# Flavobacterium johnsoniae Fjoh_2223 (P)ppGpp synthetase I, SpoT/RelA [A5FHR5]

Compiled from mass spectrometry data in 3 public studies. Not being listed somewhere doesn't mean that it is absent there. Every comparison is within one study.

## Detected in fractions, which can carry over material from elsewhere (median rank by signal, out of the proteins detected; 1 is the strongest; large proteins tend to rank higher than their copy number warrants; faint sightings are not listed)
• cultured cells, soluble fraction	rank 150 of 2400 (1 study)
• cultured cells, outer membrane	rank 240 of 1800 (1 study)
• cultured cells, membranes	rank 270 of 1700 (2 studies, 66 to 470)